## Tb927.10.5250 zinc finger protein family member, putative, Trypanosoma brucei

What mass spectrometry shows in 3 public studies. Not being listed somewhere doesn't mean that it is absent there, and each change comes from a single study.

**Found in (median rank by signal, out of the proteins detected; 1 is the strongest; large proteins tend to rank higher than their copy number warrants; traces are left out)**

bloodstream form	rank 1300 of 3900 (1 study)
cultured cells	rank 2000 of 3600 (1 study)

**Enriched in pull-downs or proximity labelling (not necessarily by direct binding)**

PABP1-TurboID pull-down vs untagged wild-type control [streptavidin pull-downs of biotinylated proteins from Trypanosoma brucei bloodstream-form cells]: quantified only in PABP1 bait (n=3)